== Proteome of rpn4 deletion versus wild-type Saccharomyces cerevisiae in synthetic glucose medium [1-232 of 464] ==

Untreated yeast lacking RPN4 were compared with isogenic wild-type cells, both grown to mid-log phase in synthetic glucose medium. Rpn4 is a transcription factor that activates the genes encoding proteasome subunits and is itself rapidly degraded by the proteasome. Without it, cells have less proteasome capacity for degrading misfolded proteins, including those removed from the ER.

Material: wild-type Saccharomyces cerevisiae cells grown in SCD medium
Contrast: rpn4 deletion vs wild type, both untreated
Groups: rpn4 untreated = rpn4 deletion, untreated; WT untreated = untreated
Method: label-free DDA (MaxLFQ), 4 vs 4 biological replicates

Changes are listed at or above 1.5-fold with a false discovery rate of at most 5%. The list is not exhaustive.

Of 3661 proteins tested, 319 were higher and 145 lower in “rpn4 untreated” than in “WT untreated”.

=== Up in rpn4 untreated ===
gene	protein id	name	fold change	consistent replicates
SSA4	P22202	Heat shock protein SSA4	43x	4/4
SSE2	P32590	Heat shock protein homolog SSE2	22x	4/4
GDH2	P33327	NAD-specific glutamate dehydrogenase	21x	4/4
CRG1	P38892	Probable S-adenosylmethionine-dependent methyltransferase CRG1	20x	4/4
INO1	P11986	Inositol-3-phosphate synthase	15x	4/4
SNZ1	Q03148	Pyridoxal 5'-phosphate synthase subunit SNZ1	15x	4/4
HSP12	P22943	12 kDa heat shock protein	13x	4/4
OM45	P16547	Mitochondrial outer membrane protein OM45	11x	4/4
VID30	P53076	GID complex subunit 1	9.6x	4/4
NCE103	P53615	Carbonic anhydrase	9x	4/4
RTC3	P38804	Restriction of telomere capping protein 3	8.8x	4/4
YGP1	P38616	Protein YGP1	8.6x	4/4
ALK1	P43633	Serine/threonine-protein kinase Haspin homolog ALK1	8.5x	4/4
HSP42	Q12329	Heat shock protein 42	8.3x	4/4
STF2	P16965	ATPase-stabilizing factor 15 kDa protein	8x	3/3
YHR138C	P38841	Uncharacterized protein YHR138C	7.8x	3/3
CPR4	P25334	Peptidyl-prolyl cis-trans isomerase CPR4	7.4x	4/4
TDH1	P00360	Glyceraldehyde-3-phosphate dehydrogenase 1	6.7x	4/4
SDS24	P38314	Protein SDS24	6x	4/4
PDH1	Q12428	Probable 2-methylcitrate dehydratase	5.8x	4/4
GAD1	Q04792	Glutamate decarboxylase	5.4x	4/4
YKL091C	P33324	CRAL-TRIO domain-containing protein YKL091C	4.9x	4/4
HSP104	P31539	Heat shock protein 104	4.7x	4/4
IRA2	P19158	Inhibitory regulator protein IRA2	4.5x	4/4
MSC1	Q03104	Meiotic sister chromatid recombination protein 1	4.5x	4/4
KSP1	P38691	Serine/threonine-protein kinase KSP1	4.5x	4/4
GDE1	Q02979	Glycerophosphocholine phosphodiesterase GDE1	4.3x	4/4
MRX9	Q07349	MIOREX complex component 9	4.3x	4/4
CAR2	P07991	Ornithine aminotransferase	4.2x	4/4
GID7	P25569	GID complex subunit 7	4.2x	4/4
PMC1	P38929	Calcium-transporting ATPase 2	4.2x	4/4
HOR7	Q05827	Protein HOR7	4.2x	3/3
AIM17	P23180	Probable oxidoreductase AIM17	4.1x	4/4
SSA1	P10591	Heat shock protein SSA1	4.1x	4/4
ADD37	Q03233	Alpha1-proteinase inhibitor-degradation deficient protein 37	4x	4/4
GCY1	P14065	Glycerol 2-dehydrogenase (NADP(+))	3.9x	4/4
YRO2	P38079	Protein YRO2	3.9x	4/4
HSP82	P02829	ATP-dependent molecular chaperone HSP82	3.8x	4/4
ADR1	P07248	Regulatory protein ADR1	3.7x	4/4
GPH1	P06738	Glycogen phosphorylase	3.7x	4/4
ECM4	P36156	Glutathione S-transferase omega-like 2	3.6x	4/4
ECM38	Q05902	Glutathione hydrolase proenzyme	3.6x	3/3
HMX1	P32339	Heme-binding protein HMX1	3.5x	4/4
HSP78	P33416	Heat shock protein 78, mitochondrial	3.5x	4/4
YDL124W	Q07551	NADPH-dependent alpha-keto amide reductase	3.5x	4/4
UBC6	P33296	Ubiquitin-conjugating enzyme E2 6	3.5x	4/4
TDA1	Q03533	Serine/threonine-protein kinase TDA1	3.5x	4/4
GPP2	P40106	Glycerol-1-phosphate phosphohydrolase 2	3.4x	4/4
GLK1	P17709	Glucokinase-1	3.4x	4/4
DDR48	P18899	Stress protein DDR48	3.4x	4/4
ODC1	Q03028	Mitochondrial 2-oxodicarboxylate carrier 1	3.3x	4/4
MPT5	P39016	Suppressor protein MPT5	3.3x	4/4
HSU1	Q12198	Homocysteine/cysteine synthase	3.3x	4/4
YJR015W	P47090	Uncharacterized endoplasmic reticulum membrane protein YJR015W	3.2x	4/4
YRF1-6/YRF1-7/YRF1-3/…	P53819	Y' element ATP-dependent helicase protein 1 copy 6	3.2x	4/4
YDR391C	Q04170	Uncharacterized protein YDR391C	3.2x	4/4
ATG19	P35193	Autophagy-related protein 19	3.2x	4/4
FLC1	Q08967	Flavin carrier protein 1	3.1x	4/4
THI20	Q08224	Hydroxymethylpyrimidine/phosphomethylpyrimidine kinase THI20	3.1x	4/4
PLB1	P39105	Lysophospholipase 1	3.1x	4/4
GSY2	P27472	Glycogen [starch] synthase isoform 2	3.1x	4/4
SIP3	P38717	Membrane-anchored lipid-binding protein SIP3	3x	4/4
PDR15	Q04182	ATP-dependent permease PDR15	2.9x	3/3
APJ1	P53940	J domain-containing protein APJ1	2.8x	4/4
PBI2	P0CT04	Protease B inhibitor 2	2.8x	4/4
PTP1	P25044	Tyrosine-protein phosphatase 1	2.8x	4/4
MET10	P39692	Sulfite reductase [NADPH] flavoprotein component	2.7x	4/4
YLR345W	Q06137	Putative 6-phosphofructo-2-kinase/fructose-2,6-bisphosphatase YLR345W	2.7x	4/4
UGA1	P17649	4-aminobutyrate aminotransferase	2.7x	4/4
PDE1	P22434	3',5'-cyclic-nucleotide phosphodiesterase 1	2.7x	4/4
TY2B-LR1	P0C2J3	Transposon Ty2-LR1 Gag-Pol polyprotein	2.6x	4/4
GPC1	P48236	Glycerophosphocholine acyltransferase 1	2.6x	4/4
BAT2	P47176	Branched-chain-amino-acid aminotransferase, cytosolic	2.6x	4/4
ALD3	P54114	Aldehyde dehydrogenase [NAD(P)+] 2	2.6x	4/4
ERO1	Q03103	Endoplasmic oxidoreductin-1	2.6x	4/4
YBR085C-A	O43137	Uncharacterized protein YBR085C-A	2.6x	4/4
CYC3	P06182	Holocytochrome-c synthase	2.6x	4/4
VIR1	P53185	Protein virilizer	2.6x	4/4
YEH1	Q07804	Sterol esterase 1	2.5x	4/4
CYB2	P00175	L-lactate dehydrogenase (cytochrome)	2.5x	4/4
PDR5	P33302	Pleiotropic ABC efflux transporter of multiple drugs	2.5x	4/4
SHY1	P53266	Cytochrome oxidase assembly protein SHY1	2.5x	4/4
OXR1	Q08952	Oxidation resistance protein 1	2.5x	4/4
MET5	P47169	Sulfite reductase [NADPH] subunit beta	2.5x	4/4
YBR126W-A	Q8TGU7	Uncharacterized protein YBR126W-A	2.5x	4/4
YBR225W	P38321	Uncharacterized protein YBR225W	2.4x	3/3
PGM2	P37012	Phosphoglucomutase 2	2.4x	4/4
LEU2	P04173	3-isopropylmalate dehydrogenase	2.4x	4/4
HXK1	P04806	Hexokinase-1	2.4x	4/4
TY1B-H	O13535	Transposon Ty1-H Gag-Pol polyprotein	2.4x	4/4
TMA17	Q12513	Translation machinery-associated protein 17	2.4x	4/4
YBR056W	P38081	Uncharacterized glycosyl hydrolase YBR056W	2.4x	4/4
POR1	P04840	Non-selective voltage-gated ion channel 1	2.3x	4/4
MIX14	Q04341	Mitochondrial intermembrane space cysteine motif-containing protein MIX14	2.3x	4/4
ENO1	P00924	Enolase 1	2.3x	4/4
PMT3	P47190	Dolichyl-phosphate-mannose--protein mannosyltransferase 3	2.3x	4/4
COA4	Q05809	Cytochrome oxidase assembly factor 4	2.3x	4/4
UMP1	P38293	Proteasome maturation factor UMP1	2.3x	4/4
PSK1	P31374	Serine/threonine-protein kinase PSK1	2.3x	4/4
YIL108W	P40483	Putative zinc metalloproteinase YIL108W	2.3x	4/4
MSP1	P28737	Outer mitochondrial transmembrane helix translocase	2.3x	4/4
INM2	Q05533	Inositol monophosphatase 2	2.3x	4/4
NTH1	P32356	Cytosolic neutral trehalase	2.2x	4/4

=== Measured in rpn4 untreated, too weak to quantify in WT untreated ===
symbol	accession	name	replicates detected
HSP26	P15992	Heat shock protein 26	4/4
AMS1	P22855	Alpha-mannosidase	4/4
YBR137W	P38276	UPF0303 protein YBR137W	4/4
TFS1	P14306	Carboxypeptidase Y inhibitor	4/4
MET3	P08536	Sulfate adenylyltransferase	4/4
IRC7	P43623	Putative cystathionine beta-lyase	4/4
DCS2	Q12123	Inactive diphosphatase DCS2	4/4
PEX17	P40155	Peroxisomal membrane protein PEX17	4/4
YOR289W	Q12012	Uncharacterized protein YOR289W	4/4
RTN2	Q12443	Reticulon-like protein 2	4/4
IQG1	Q12280	Ras GTPase-activating-like protein IQG1	4/4
SNZ2/SNZ3	P53824	Probable pyridoxal 5'-phosphate synthase subunit SNZ2	4/4
ICT1	Q12385	1-acylglycerol-3-phosphate O-acyltransferase ICT1	4/4
KAR4	P25583	Karyogamy protein KAR4	4/4
SMF1	P38925	Manganese transporter SMF1	4/4
PRM5	P40476	Pheromone-regulated membrane protein 5	4/4
SHE9	Q04172	Sensitive to high expression protein 9, mitochondrial	4/4
UBX6	P47049	UBX domain-containing protein 6	4/4
SPG5	P42933	Stationary phase protein 5	4/4
SUR1	P33300	Mannosyl phosphorylinositol ceramide synthase SUR1	4/4
UPS2	P35200	Protein UPS2, mitochondrial	4/4
RMR1	P53060	Reduced meiotic recombination protein 1	4/4
YNR066C	P53752	Uncharacterized membrane glycoprotein YNR066C	4/4
ESL2	P36168	EST/SMG-like protein 2	4/4
PHO5	P00635	Repressible acid phosphatase	4/4
NIT2	P47016	Deaminated glutathione amidase	4/4
NGK1	Q06204	N-acetylglucosamine kinase	4/4

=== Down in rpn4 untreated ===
gene	accession	description	fold change	consistent replicates
SST2	P11972	Protein SST2	8x	4/4
ECM29	P38737	Proteasome component ECM29	7.6x	4/4
PIC2	P40035	Mitochondrial phosphate carrier protein 2	5.5x	3/3
OTU1	P43558	Ubiquitin thioesterase OTU1	4.7x	4/4
REP2	P03872	Partitioning protein REP2	3.9x	4/4
ZRT2	Q12436	Zinc-regulated transporter 2	3.3x	2/2
CUZ1	P53899	CDC48-associated ubiquitin-like/zinc finger protein 1	3x	4/4
SRP40	P32583	Suppressor protein SRP40	2.9x	4/4
SGD1	Q06132	Suppressor of glycerol defect protein 1	2.9x	4/4
YAP1	P19880	AP-1-like transcription factor YAP1	2.8x	3/3
SKN7	P38889	Transcription factor SKN7	2.7x	3/3
TOD6	P34219	Transcriptional regulatory protein TOD6	2.6x	4/4
FAA3	P39002	Long-chain-fatty-acid--CoA ligase 3	2.5x	4/4
YLR413W	Q06689	Cell membrane protein YLR413W	2.4x	4/4
FCY2	P17064	Purine-cytosine permease FCY2	2.4x	4/4
SKG6	P32900	Protein SKG6	2.4x	4/4
STE2	D6VTK4	Pheromone alpha factor receptor	2.3x	4/4
HXT1	P32465	Low-affinity glucose transporter HXT1	2.2x	4/4
YBL028C	P38202	UPF0642 protein YBL028C	2.2x	4/4
ARG5,6	Q01217	Protein ARG5,6, mitochondrial	2.1x	4/4
UTP30	P36144	Ribosome biogenesis protein UTP30	2.1x	4/4
REP1	P03871	Partitioning protein REP1	2.1x	4/4
RAS1	P01119	Ras-like protein 1	2x	4/4
SLF1	Q12034	Protein SLF1	2x	4/4
FUI1	P38196	Uridine permease	2x	4/4
PRE1	P22141	Proteasome subunit beta type-4	1.9x	4/4
IMD2	P38697	Inosine-5'-monophosphate dehydrogenase 2	1.9x	4/4
ALT2	P52892	Inactive alanine aminotransferase	1.9x	4/4
PGA3	Q12746	Plasma membrane-associated coenzyme Q6 reductase PGA3	1.9x	4/4
RPT1	P33299	26S proteasome regulatory subunit 7 homolog	1.9x	4/4
PGA2	P53903	Processing of GAS1 and ALP protein 2	1.9x	4/4
RQT4	P36119	RQC trigger complex subunit RQT4	1.9x	4/4
ATO3	Q12359	Ammonia transport outward protein 3	1.8x	4/4
SSF1	P38789	Ribosome biogenesis protein SSF1	1.8x	4/4
RKI1	Q12189	Ribose-5-phosphate isomerase	1.8x	4/4
LOC1	P43586	60S ribosomal subunit assembly/export protein LOC1	1.8x	4/4
RAD23	P32628	UV excision repair protein RAD23	1.8x	4/4
REX4	Q08237	RNA exonuclease 4	1.8x	4/4
BAR1	P12630	Barrierpepsin	1.8x	4/4
BUD22	Q04347	Bud site selection protein 22	1.8x	4/4
NSR1	P27476	Nuclear localization sequence-binding protein	1.8x	4/4
STE12	P13574	Protein STE12	1.8x	4/4
FZF1	P32805	Zinc finger protein FZF1	1.8x	4/4
SAD1	P43589	Pre-mRNA-splicing factor SAD1	1.7x	4/4
MAK16	P10962	Protein MAK16	1.7x	4/4
PRE10	P21242	Probable proteasome subunit alpha type-7	1.7x	4/4
DBP2	P24783	ATP-dependent RNA helicase DBP2	1.7x	4/4
SCW11	P53189	Probable family 17 glucosidase SCW11	1.7x	4/4
SAS10	Q12136	Something about silencing protein 10	1.7x	4/4
GAS3	Q03655	Probable 1,3-beta-glucanosyltransferase GAS3	1.7x	4/4
PUP2	P32379	Proteasome subunit alpha type-5	1.7x	4/4
RNH201	P53942	Ribonuclease H2 subunit A	1.7x	4/4
HXT2	P23585	High-affinity glucose transporter HXT2	1.7x	4/4
AAH1	P53909	Adenine deaminase	1.7x	4/4
UFD1	P53044	Ubiquitin fusion degradation protein 1	1.7x	4/4
SCL1	P21243	Proteasome subunit alpha type-1	1.7x	4/4
RPN3	P40016	26S proteasome regulatory subunit RPN3	1.7x	4/4
PRE6	P40303	Proteasome subunit alpha type-4	1.7x	4/4
HCS1	P34243	DNA polymerase alpha-associated DNA helicase A	1.7x	4/4
ENP2	P48234	Ribosome biogenesis protein ENP2	1.7x	4/4
PXR1	P53335	Protein PXR1	1.7x	4/4
FKH1	P40466	Fork head protein homolog 1	1.7x	4/4
SEM1	O94742	26S proteasome complex subunit SEM1	1.7x	4/4
RSC2	Q06488	Chromatin structure-remodeling complex subunit RSC2	1.7x	4/4
RPT2	P40327	26S proteasome regulatory subunit 4 homolog	1.7x	4/4
FAL1	Q12099	ATP-dependent RNA helicase FAL1	1.7x	4/4
DSK2	P48510	Ubiquitin domain-containing protein DSK2	1.7x	4/4
GFD2	P25370	Good for full DBP5 activity protein 2	1.7x	3/3
FCF2	Q12035	rRNA-processing protein FCF2	1.6x	4/4
NOC2	P39744	Nucleolar complex protein 2	1.6x	4/4
BRL1	P38770	Nucleus export protein BRL1	1.6x	4/4
NOP15	P53927	Ribosome biogenesis protein 15	1.6x	4/4
RPN6	Q12377	26S proteasome regulatory subunit RPN6	1.6x	4/4
MRPS16	Q02608	Small ribosomal subunit protein bS16m	1.6x	4/4
TOP2	P06786	DNA topoisomerase 2	1.6x	4/4
ODC2	Q99297	Mitochondrial 2-oxodicarboxylate carrier 2	1.6x	4/4
RPN5	Q12250	26S proteasome regulatory subunit RPN5	1.6x	4/4
NOG2	P53742	Nucleolar GTP-binding protein 2	1.6x	4/4
ORM1	P53224	Protein ORM1	1.6x	4/4
DEG1	P31115	tRNA pseudouridine(38/39) synthase	1.6x	4/4
RLP7	P40693	Ribosome biogenesis protein RLP7	1.6x	4/4
GLE1	Q12315	mRNA export factor GLE1	1.6x	4/4
VTS1	Q08831	RNA-binding protein VTS1	1.6x	4/4
VBA4	Q04602	Vacuolar basic amino acid transporter 4	1.6x	4/4
RPT5	P33297	26S proteasome regulatory subunit 6A	1.6x	4/4
HNT1	Q04344	Adenosine 5'-monophosphoramidase HNT1	1.6x	4/4
UBA1	P22515	Ubiquitin-activating enzyme E1 1	1.6x	4/4
ESF1	Q06344	Pre-rRNA-processing protein ESF1	1.6x	4/4
RPN10	P38886	26S proteasome regulatory subunit RPN10	1.6x	4/4
UTP5	Q04177	U3 small nucleolar RNA-associated protein 5	1.6x	4/4
PNO1	Q99216	Pre-rRNA-processing protein PNO1	1.6x	4/4
NSA2	P40078	Ribosome biogenesis protein NSA2	1.6x	4/4
BET1	P22804	Protein transport protein BET1	1.6x	4/4
PRE7	P23724	Proteasome subunit beta type-6	1.6x	4/4
RNH202	Q05635	Ribonuclease H2 subunit B	1.6x	4/4
PRE2	P30656	Proteasome subunit beta type-5	1.6x	4/4
RPN1	P38764	26S proteasome regulatory subunit RPN1	1.6x	4/4
RPL33A	P05744	Large ribosomal subunit protein eL33A	1.6x	4/4
NOP19	P53317	Nucleolar protein 19	1.6x	4/4
CDC48	P25694	Cell division control protein 48	1.6x	4/4
KEI1	Q06346	Inositol phosphorylceramide synthase regulatory subunit KEI1	1.6x	4/4
GPX2	P38143	Glutathione peroxidase-like peroxiredoxin 2	1.6x	4/4

Proteasome subunits (PRE1, RPN5) and related ubiquitin-proteasome factors (ECM29, OTU1, CUZ1) are lower in the deletion. Cytosolic chaperones and stress proteins (SSA4, SSE2, HSP104, HSP42, HSP12) and the UPR target INO1 are higher, pointing to chronic protein-folding stress. The comparison involves a single deletion strain, and differences in 2-micron plasmid proteins such as REP1 and REP2 may reflect strain background rather than Rpn4.